DTD1 – D-aminoacyl-tRNA deacylase, Saccharomyces cerevisiae [Q07648]

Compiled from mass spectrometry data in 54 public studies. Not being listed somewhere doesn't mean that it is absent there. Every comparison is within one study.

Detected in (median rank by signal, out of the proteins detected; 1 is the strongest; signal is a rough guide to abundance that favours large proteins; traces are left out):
• cultured cells; no. 1500 of 3500 (53 studies, middle half 1200 to 1700)

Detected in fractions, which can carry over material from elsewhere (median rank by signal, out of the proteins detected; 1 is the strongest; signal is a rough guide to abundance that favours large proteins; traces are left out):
• cultured cells, 78,000 g pellet; no. 790 of 2800 (1 study)

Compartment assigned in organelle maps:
• cytosol; yeast cells

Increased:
• nitrogen limitation (C/N 50) vs carbon limitation — Saccharomyces cerevisiae chemostat cultures at dilution rate 0.2 per hour — 1.5-fold (n=2)
• desiccated and rehydrated soluble fraction vs total lysate — clarified lysate of Saccharomyces cerevisiae BY4742 cells from log-phase culture — 1.6-fold (n=3)

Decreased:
• oleate vs glucose as carbon source — whole cells of Saccharomyces cerevisiae strain BY4741 — 2.1-fold (n=4)